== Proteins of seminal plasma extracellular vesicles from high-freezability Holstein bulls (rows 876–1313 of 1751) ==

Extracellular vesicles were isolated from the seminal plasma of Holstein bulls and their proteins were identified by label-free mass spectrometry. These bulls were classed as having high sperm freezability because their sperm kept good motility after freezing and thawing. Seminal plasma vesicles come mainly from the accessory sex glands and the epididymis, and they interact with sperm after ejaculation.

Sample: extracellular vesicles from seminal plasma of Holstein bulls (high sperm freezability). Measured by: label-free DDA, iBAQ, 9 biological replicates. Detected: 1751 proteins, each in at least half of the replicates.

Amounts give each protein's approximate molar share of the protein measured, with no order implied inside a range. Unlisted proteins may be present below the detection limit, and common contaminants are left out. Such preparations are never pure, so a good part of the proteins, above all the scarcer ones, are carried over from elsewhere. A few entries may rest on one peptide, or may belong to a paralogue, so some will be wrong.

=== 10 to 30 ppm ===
A0A3Q1LHS9 (ADAM metallopeptidase domain 29); A2M (Alpha-2-macroglobulin variant 4); A4GALT (Lactosylceramide 4-alpha-galactosyltransferase); ABCB5 (ATP-binding cassette sub-family B member 5); ABI1 (Abl-interactor 1); ABO (ABO blood group (Transferase A, alpha 1-3-N-acetylgalactosaminyltransferase; transferase B, alpha 1-3-galactosyltransferase)); ACAT2 (Acetyl-CoA acetyltransferase 2); ACLY (ATP-citrate synthase).
ACO1 (Cytoplasmic aconitate hydratase); ACRBP (Acrosin-binding protein); ACTB (Actin, cytoplasmic 1); ACTR1B (Beta-centractin); ACTR2 (Actin-related protein 2); ACTR3 (Actin-related protein 3); ADAM3A (ADAM metallopeptidase domain 3A (cyritestin 1)); ADAM9 (ADAM metallopeptidase domain 9).
ADGRE5 (Adhesion G protein-coupled receptor E5); ADGRF1 (Adhesion G protein-coupled receptor F1); ADGRG6 (Adhesion G-protein coupled receptor G6); AGR2 (Anterior gradient 2, protein disulphide isomerase family member); AIFM2 (Ferroptosis suppressor protein 1); ALDH1A1 (Aldehyde dehydrogenase 1A1); ANKEF1 (Ankyrin repeat and EF-hand domain containing 1); AOX4 (aldehyde oxidase).
AP1G1 (AP-1 complex subunit gamma); AP2A2 (AP-2 complex subunit alpha-2); AP2B1 (AP-2 complex subunit beta); AP2M1 (AP-2 complex subunit mu); APEH (Acylamino-acid-releasing enzyme); APH1B (Gamma-secretase subunit APH-1); ARHGAP18 (Rho GTPase-activating protein 18); ARHGDIB (Rho GDP-dissociation inhibitor 2).
ARL13B (ADP ribosylation factor like GTPase 13B); ARL2 (ADP-ribosylation factor-like protein 2); ARL3 (ADP-ribosylation factor-like protein 3); ARL6 (ADP-ribosylation factor-like protein 6); ARRDC5 (Arrestin domain-containing protein 5); ARSA (Arylsulfatase A); ARSK (Arylsulfatase K); ASAH1 (Acid ceramidase).
ASPH (Aspartyl/asparaginyl beta-hydroxylase); ATP11A (Phospholipid-transporting ATPase); ATP13A3 (Polyamine-transporting ATPase 13A3); ATP6AP1 (V-type proton ATPase subunit S1); ATP6V1E1 (V-type proton ATPase subunit E 1); ATP6V1F (V-type proton ATPase subunit F); ATP8B3 (Phospholipid-transporting ATPase); ATRN (Attractin).
b3gat3 (Galactosylgalactosylxylosylprotein 3-beta-glucuronosyltransferase); B4GAT1 (Beta-1,4-glucuronyltransferase 1); BAIAP2L1 (BAR/IMD domain-containing adapter protein 2-like 1); BLK (Tyrosine-protein kinase); BMPR1A (receptor protein serine/threonine kinase); BoLA (MHC class I antigen); BPI (Bactericidal permeability-increasing protein); BTD (Biotinidase).
C15H11orf52 (Chromosome 15 C11orf52 homolog); C1GALT1C1 (C1GALT1-specific chaperone 1); CABYR (Calcium-binding tyrosine phosphorylation-regulated protein); CAP1 (Adenylyl cyclase-associated protein 1); CD34 (CD34); CD58 (CD58 molecule); CDC34 (E2 ubiquitin-conjugating enzyme); CEMIP (hyaluronoglucosaminidase).
CLN5 (Bis(monoacylglycero)phosphate synthase CLN5); CLSTN1 (Calsyntenin 1); CLTA (Clathrin light chain A); CMPK1 (UMP-CMP kinase); COASY (Bifunctional coenzyme A synthase); CPM (Carboxypeptidase M); CRISP1 (Cysteine rich secretory protein 1); CS (Citrate synthase, mitochondrial).
CSNK1G1 (Casein kinase I isoform gamma-1); CST9 (Cystatin-9); CTDSP1 (protein-serine/threonine phosphatase); CTSF (Cathepsin F); CYB5R1 (NADH-cytochrome b5 reductase 1); CYB5R3 (NADH-cytochrome b5 reductase 3); CYFIP1 (Cytoplasmic FMR1-interacting protein); DAAM1 (Disheveled-associated activator of morphogenesis 1).
DBNL (Drebrin-like protein); DCTN4 (Dynactin subunit 4); DEFB129 (Defensin beta 129); DENR (Density-regulated protein); DIRAS3 (DIRAS family GTPase 3); DNAJA4 (DnaJ heat shock protein family (Hsp40) member A4); DNASE2 (Deoxyribonuclease-2-alpha); DNM2 (Dynamin-2).
E1B9E7 (Serine protease 51); EIF1 (Eukaryotic translation initiation factor 1); EIF4A1 (Eukaryotic initiation factor 4A-I); ENG (Endoglin); EPB41L1 (Erythrocyte membrane protein band 4.1 like 1); EPDR1 (Mammalian ependymin-related protein 1); EPN1 (Epsin 1); EXOC1 (Exocyst complex component 1).
EXOC2 (Exocyst complex component 2); EXOC3 (Exocyst complex component 3); EXOC4 (Exocyst complex component Sec8); EXOC5 (Exocyst complex component 5); EXOC6 (Exocyst complex component); EXOC7 (Exocyst complex component 7); EXOC8 (Exocyst complex component 8); FABP3 (Fatty acid-binding protein, heart).
FAM3C (Protein FAM3C); FERMT1 (FERM domain containing kindlin 1); FIS1 (Mitochondrial fission 1 protein); FLAD1 (FAD synthase); GAS6 (Growth arrest-specific protein 6); GBA1 (Lysosomal acid glucosylceramidase); GET4 (Golgi to ER traffic protein 4 homolog); GFPT1 (Glutamine--fructose-6-phosphate aminotransferase [isomerizing] 1).
GINM1 (Glycosylated integral membrane protein 1); GJA1 (Gap junction alpha-1 protein); GLOD4 (Glyoxalase domain-containing protein 4); GLYCAM1 (Glycosylation-dependent cell adhesion molecule 1); GNB3 (G protein subunit beta 3); GNPTG (N-acetylglucosamine-1-phosphotransferase subunit gamma); GOLGA7 (Golgin subfamily A member 7); GPX4 (Phospholipid hydroperoxide glutathione peroxidase).
GSK3beta (Glycogen synthase kinase-3 beta); H2BC12 (Histone H2B type 1-K); HNRNPM (Heteroous nuclear ribonucleoprotein M); HSPA4L (Heat shock 70 kDa protein 4L); HTATIP2 (Protein HTATIP2); HTRA1 (Serine protease HTRA1); HVCN1 (Voltage-gated hydrogen channel 1); IQANK1 (IQ motif and ankyrin repeat containing 1).
IZUMO4 (IZUMO family member 4); KATNAL2 (Katanin p60 ATPase-containing subunit A-like 2); KIAA1549 (KIAA1549); LA-A11 (MHC class I antigen); LAPTM4B (Lysosomal-associated transmembrane protein 4B); LIN7C (Protein lin-7 homolog C); LMAN2 (LMAN2 protein); LNPEP (Leucyl-cystinyl aminopeptidase).
LOC100141266 (Tubulin alpha chain); LOC100295687 (Glutathione S-transferase); LOC100847119PE=1SV=2 (Ig-like domain-containing protein); LOC112442231 (NTR domain-containing protein); LOC132344729 (Histone H4); LOC536660 (Phospholipid-transporting ATPase); LRATD1 (Protein LRATD1); LRP10 (Low-density lipoprotein receptor-related protein 10).
LSR (LSR protein); LY96 (Lymphocyte antigen 96); M6PR (Cation-dependent mannose-6-phosphate receptor); MAN2B1 (Lysosomal alpha-mannosidase); MANEA (Glycoprotein endo-alpha-1,2-mannosidase); MAP1LC3A (Microtubule-associated protein 1 light chain 3 alpha); MARCKS (Myristoylated alanine-rich C-kinase substrate); MDK (Midkine).
METTL27 (Methyltransferase like 27); MGAT1 (Alpha-1,3-mannosyl-glycoprotein 2-beta-N-acetylglucosaminyltransferase); MICALL2 (MICALL2 protein); MINK1 (non-specific serine/threonine protein kinase); MMP2 (72 kDa type IV collagenase); MTHFD1 (C-1-tetrahydrofolate synthase, cytoplasmic); NAGLU (Alpha-N-acetylglucosaminidase); NAPRT (Nicotinate phosphoribosyltransferase).
NAXD (ATP-dependent (S)-NAD(P)H-hydrate dehydratase); NCKAP1 (Nck-associated protein 1); NECTIN2 (Nectin cell adhesion molecule 2); NEU3 (Sialidase-3); NIPAL2 (NIPA like domain containing 2); NPTN (Neuroplastin); NQO2 (Ribosyldihydronicotinamide dehydrogenase [quinone]); NT5C1B (5'-nucleotidase, cytosolic IB).
OCRL (phosphoinositide 5-phosphatase); OLA1 (Obg-like ATPase 1); OLFML2A (Olfactomedin like 2A); OMG (Oligodendrocyte-myelin glycoprotein); OS9 (Protein OS-9); OSMR (Oncostatin M receptor); OVCH2 (Ovochymase 2); PACSIN3 (Protein kinase C and casein kinase substrate in neurons 3).
PATJ (InaD-like protein); PCDH19 (Protocadherin-19); PCDHGA8 (PCDHGA8 protein); PDE1A (Dual specificity calcium/calmodulin-dependent 3',5'-cyclic nucleotide phosphodiesterase 1A); PDLIM1 (PDZ and LIM domain protein 1); PFKP (ATP-dependent 6-phosphofructokinase); PFN2 (Profilin-2); PGAP6 (TMEM8 protein).
PHPT1 (14 kDa phosphohistidine phosphatase); PICALM (Phosphatidylinositol binding clathrin assembly protein); PIP4K2A (Phosphatidylinositol 5-phosphate 4-kinase type-2 alpha); PIP4P1 (Phosphatidylinositol-4,5-bisphosphate 4-phosphatase); PKD2L2 (Polycystin-2-like protein 2); PLBD2 (Putative phospholipase B-like 2); PLCB4 (1-phosphatidylinositol 4,5-bisphosphate phosphodiesterase beta-4); PLD2 (Phospholipase D2).
PLXNB1 (Plexin B1); PPME1 (Protein phosphatase methylesterase 1); PPP1CB (Serine/threonine-protein phosphatase PP1-beta catalytic subunit); PPT1 (Palmitoyl-protein thioesterase 1); PRMT5 (Protein arginine N-methyltransferase 5); PRPS1L1 (Ribose-phosphate pyrophosphokinase 1); PRRT1B (Proline rich transmembrane protein 1B); PSMB7 (Proteasome subunit beta type-7).
PSMD4 (26S proteasome non-ATPase regulatory subunit 4); PSMD5 (26S proteasome non-ATPase regulatory subunit 5); PSMD9 (26S proteasome non-ATPase regulatory subunit 9); PTP4A2 (PTP4A2 protein); PTPN23 (Tyrosine-protein phosphatase non-receptor type 23); PTPRF (Receptor-type tyrosine-protein phosphatase F); PTPRJ (Receptor-type tyrosine-protein phosphatase eta); PYCR3 (Pyrroline-5-carboxylate reductase 3).
PYGL (Glycogen phosphorylase, liver form); RAB11FIP2 (Rab11 family-interacting protein 2); RAB13 (Ras-related protein Rab-13); RAB32 (RAB32, member RAS onco family); RAB8B (Ras-related protein Rab-8B); RAN (GTP-binding nuclear protein Ran); RDH14 (Retinol dehydrogenase 14); RELCH (RAB11 binding and LisH domain, coiled-coil and HEAT repeat containing).
RENBP (N-acylglucosamine 2-epimerase); RHEB (GTP-binding protein Rheb); RHOF (Rho-related GTP-binding protein RhoF); RMDN2 (Regulator of microtubule dynamics protein 2); RNASE10 (Inactive ribonuclease-like protein 10); ROPN1 (Ropporin-1); RPIA (Ribose-5-phosphate isomerase); RSF1 (Remodeling and spacing factor 1).
SCCPDH (Saccharopine dehydrogenase-like oxidoreductase); SEMA3F (Semaphorin 3F); SEMA4A (Semaphorin-4A); SERINC2 (Serine incorporator 2); SERPINB1 (Leukocyte elastase inhibitor); SGSH (N-sulfoglucosamine sulfohydrolase); SH3BP4 (SH3 domain-binding protein 4); SH3GL1 (Endophilin-A2).
SIAE (Sialate O-acetylesterase); SLC15A2 (Solute carrier family 15 member 2); SLC1A5 (Neutral amino acid transporter B(0)); SLC26A3 (Solute carrier family 26 member 3); SLC29A1 (Solute carrier family 29 member 1); SLC46A2 (Solute carrier family 46 member 2); SLC52A3 (Solute carrier family 52, riboflavin transporter, member 3); SLC5A12 (Sodium-coupled monocarboxylate transporter 2).
SLCO1A2 (Solute carrier organic anion transporter family member); SLCO4C1 (Solute carrier organic anion transporter family member); SMPD1 (Sphingomyelin phosphodiesterase); SMS (Spermine synthase); SNAP29 (Synaptosomal-associated protein 29); SNX5 (Sorting nexin-5); SPACA1 (Sperm acrosome membrane-associated protein 1); SPINT1 (Kunitz-type protease inhibitor 1).
SPMAP2L (Sperm microtubule associated protein 2 like); SPPL2B (Signal peptide peptidase-like 2B); SQOR (Sulfide:quinone oxidoreductase, mitochondrial); STAM2 (Signal transducing adaptor molecule (SH3 domain and ITAM motif) 2); STAMBP (STAM-binding protein); STIP1 (Stress-induced-phosphoprotein 1); SULT1A1 (Sulfotransferase 1A1); TALDO1 (Transaldolase).
TBC1D10A (TBC1D10A protein); TBCD (Tubulin-specific chaperone D); TESC (Calcineurin B homologous protein 3); THOP1 (Thimet oligopeptidase); TLNRD1 (Talin rod domain-containing protein 1); TM9SF2 (Transmembrane 9 superfamily member); TMC5 (Transmembrane channel-like protein); TMEM106B (Transmembrane protein 106B).
TMEM134 (Transmembrane protein 134); TMEM177 (Transmembrane protein 177); TNC (Tenascin C); TOR4A (Torsin-4A); TRAPPC3 (Trafficking protein particle complex subunit); TSPAN14 (Tetraspanin); TSPAN7 (Tetraspanin); TSPAN9 (Tetraspanin).
TUBA1BPE=3SV=1 (Tubulin alpha-1B chain); TUBA8 (Tubulin alpha-8 chain); TWSG1 (Twisted gastrulation BMP signaling modulator 1); TXNL1 (Thioredoxin-like protein 1); UBA1 (Ubiquitin-like modifier-activating enzyme 1); UBE2V1 (Ubiquitin-conjugating enzyme E2 variant 1); UBQLN4 (Ubiquilin 4); UBR4 (Ubiquitin protein ligase E3 component n-recognin 4).
UBXN6 (UBX domain-containing protein 6); UCHL3 (Ubiquitin carboxyl-terminal hydrolase isozyme L3); USP5 (Ubiquitin carboxyl-terminal hydrolase); VAPA (Vesicle-associated membrane protein-associated protein A); VPS16 (Vacuolar protein sorting-associated protein 16 homolog); VPS45 (Vacuolar protein sorting-associated protein 45); WASF2 (Actin-binding protein WASF2); WDR77 (Methylosome protein WDR77).
XPO7 (XPO7 protein); YWHAH (14-3-3 protein eta); ZDHHC18 (Palmitoyltransferase); ZNF474 (Zinc finger protein 474); ZPBP (Zona pellucida binding protein).

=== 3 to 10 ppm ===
AAAS (Aladin); ABHD17C (Alpha/beta hydrolase domain-containing protein 17C); ACYP1 (Acylphosphatase-1); ANKH (ANKH inorganic pyrophosphate transport regulator); ARPC3 (Actin-related protein 2/3 complex subunit 3); ATP5F1A (ATP synthase F(1) complex subunit alpha, mitochondrial); ATP6V0D2 (V-type proton ATPase subunit d 2); ATP6V1C1 (V-type proton ATPase subunit C 1); BAG5 (BAG family molecular chaperone regulator 5); BOLAPE=3SV=2 (BOLA class I histocompatibility antigen, alpha chain BL3-7); CA8 (Carbonic anhydrase-related protein); CARM1 (Histone-arginine methyltransferase CARM1); CARMIL1 (Capping protein regulator and myosin 1 linker 1); CCDC146 (Coiled-coil domain containing 146); CDCP1 (CUB domain containing protein 1); CFH (Complement factor H).
COCH (Cochlin); COPS3 (COP9 signalosome complex subunit 3); CPNE1 (Copine-1); CPVL (Carboxypeptidase); CRK (Adapter molecule crk); CTNNB1 (Catenin beta-1); CYSRT1 (Cysteine-rich tail protein 1); DCUN1D1 (DCN1-like protein); DCXR (L-xylulose reductase); DDAH2 (Putative hydrolase DDAH2); DENND2D (DENN domain containing 2D); DENND6A (DENN domain containing 6A); DNAH6 (Dynein axonemal heavy chain 6); EPN3 (Epsin 3); EVI2B (EVI2B protein); FAAH (Fatty-acid amide hydrolase 1).
FAH (Fumarylacetoacetase); FAHD2A/FAHD2B (Oxaloacetate tautomerase FAHD2A, mitochondrial); FAM177A1 (Protein FAM177A1); FH (Fumarate hydratase, mitochondrial); FLOT1 (Flotillin-1); FNBP1L (Formin-binding protein 1-like); FURIN (Furin); GARIN2 (Golgi-associated RAB2 interactor protein 2); GBP1 (Guanylate binding protein 1); GLA (Alpha-galactosidase); GLMN (Glomulin, FKBP associated protein); GPC6 (Glypican 6); GPR89A (G protein-coupled receptor 89A); GPS1 (COP9 signalosome complex subunit 1); GSTM2 (glutathione transferase); HADHB (Trifunctional enzyme subunit beta, mitochondrial).
HERC4 (Probable E3 ubiquitin-protein ligase HERC4); HSPH1 (Heat shock protein 105 kDa); IFNGR1 (Interferon gamma receptor 1); IGF2R (Cation-independent mannose-6-phosphate receptor); IPO5 (Importin 5); IQCN (IQ motif containing N); ITGAV (Integrin alpha-V); ITGB1BP1 (Integrin beta-1-binding protein 1); KIAA0319 (KIAA0319); KPNB1 (Importin subunit beta-1); KRIT1 (Krev interaction trapped protein 1); LMLN (Leishmanolysin-like peptidase); LOC100847151 (Disintegrin and metalloproteinase domain-containing protein 5-like); LOC104973826PE=4SV=1 (Ig-like domain-containing protein); LOC511158 (Lipocalin/cytosolic fatty-acid binding domain-containing protein); LRRIQ1 (Leucine rich repeats and IQ motif containing 1).
LTA4H (Leukotriene A-4 hydrolase); LUZP2 (Leucine zipper protein 2); LYPLA1 (Acyl-protein thioesterase 1); MAPK1 (Mitogen-activated protein kinase 1); MAT2A (S-adenosylmethionine synthase); MGC140461 (MGC140461 protein); MINDY3 (Ubiquitin carboxyl-terminal hydrolase MINDY-3); MON1A (Vacuolar fusion protein MON1 homolog A); MPP1 (55 kDa erythrocyte membrane protein); MTAP (S-methyl-5'-thioadenosine phosphorylase); MVP (Major vault protein); MYCBP (c-Myc-binding protein); NEURL1 (E3 ubiquitin-protein ligase NEURL1); NPEPL1 (Probable aminopeptidase NPEPL1); NUDT9 (ADP-ribose pyrophosphatase, mitochondrial); ODAD1 (Outer dynein arm-docking complex subunit 1).
OGN (Mimecan); OXSR1 (Serine/threonine-protein kinase OSR1); P2RY2 (P2Y purinoceptor 2); P4HB (Protein disulfide-isomerase); PA2G4 (Proliferation-associated protein 2G4); PAFAH1B2P68402 (Platelet-activating factor acetylhydrolase IB subunit alpha2); PAFAH1B3 (Platelet-activating factor acetylhydrolase IB subunit alpha1); PALM (Paralemmin-1); PBXIP1 (Pre-B-cell leukemia transcription factor-interacting protein 1); PDLIM5 (PDZ and LIM domain 5); PDXDC1 (Pyridoxal-dependent decarboxylase domain-containing protein 1); PGLS (6-phosphogluconolactonase); PIP4K2C (Phosphatidylinositol 5-phosphate 4-kinase type-2 gamma); PLS1 (Plastin-1); PPP1CA (Serine/threonine-protein phosphatase PP1-alpha catalytic subunit); PPP1R16A (Protein phosphatase 1 regulatory subunit 16A).
PRCP (Lysosomal Pro-X carboxypeptidase); PRKAR1B (cAMP-dependent protein kinase type I-alpha regulatory subunit); PROM1 (Prominin 1); PRSS22 (tryptase); Q2HJH3 (Ester hydrolase C11orf54 homolog); RAB11FIP5 (Rab11 family-interacting protein 5); RAB43 (RAB43, member RAS onco family); RAD23A (UV excision repair protein RAD23 homolog A); RAD23B (UV excision repair protein RAD23 homolog B); RAP2A (Ras-related protein Rap-2); RDM1 (RAD52 motif-containing protein 1); RNASET2 (Ribonuclease T2); RNF130 (E3 ubiquitin-protein ligase RNF130); SCPEP1 (Carboxypeptidase); SELENOF (Selenoprotein F); SGLT1 (Sodium/glucose cotransporter 1).
SLC15A1 (Solute carrier family 15 member 1); SLC26A11 (Sodium-independent sulfate anion transporter); SLC2A1 (Solute carrier family 2, facilitated glucose transporter member 1); SLC41A2 (Solute carrier family 41 member); SLC46A1 (Proton-coupled folate transporter); SLC9B1 (Solute carrier family 9 member B1); SMAD1 (Mothers against decapentaplegic homolog 1); SMPDL3A (Cyclic GMP-AMP phosphodiesterase SMPDL3A); SMPDL3B (Acid sphingomyelinase-like phosphodiesterase); SNX1 (Sorting nexin-1); SPART (Spartin); SPOCK1 (Testican-3); SRPK2 (SRSF protein kinase 2); SRPRA (Signal recognition particle receptor subunit alpha); STK33 (Serine/threonine-protein kinase 33); STXBP3 (Syntaxin binding protein 3).
TAOK1 (non-specific serine/threonine protein kinase); TGOLN2 (TGOLN2 protein); TJP2 (Tight junction protein 2); TMEM102 (Transmembrane protein 102); TRAPPC11 (Trafficking protein particle complex subunit 11); TRAPPC6B (Trafficking protein particle complex subunit 6B); TREH (Trehalase); TSPAN2 (Tetraspanin); TSPAN8 (Tetraspanin-8); TTR (Transthyretin); UBL4A (Ubiquitin-like protein 4A); UNC93A (Protein unc-93 homolog A); USP14 (Ubiquitin carboxyl-terminal hydrolase 14); VAMP7 (Vesicle-associated membrane protein 7); WWP1 (E3 ubiquitin-protein ligase); XPNPEP1 (Xaa-Pro aminopeptidase 1).
ZFAND2B (ZFAND2B protein).